## CTHT_0057070 – DNA-directed RNA polymerases I and III subunit RPAC1, Chaetomium thermophilum [G0SCF9]

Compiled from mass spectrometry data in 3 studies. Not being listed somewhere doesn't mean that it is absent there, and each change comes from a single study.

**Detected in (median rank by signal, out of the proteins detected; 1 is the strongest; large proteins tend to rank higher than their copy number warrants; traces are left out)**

- cultured cells; no. 740 of 5000 (1 study)
- mycelium; no. 1900 of 3700 (1 study)

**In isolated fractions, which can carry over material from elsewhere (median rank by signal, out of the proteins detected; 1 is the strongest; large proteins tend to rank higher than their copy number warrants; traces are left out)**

- cultured cells, high-molecular-weight SEC fractions; no. 410 of 3000 (1 study)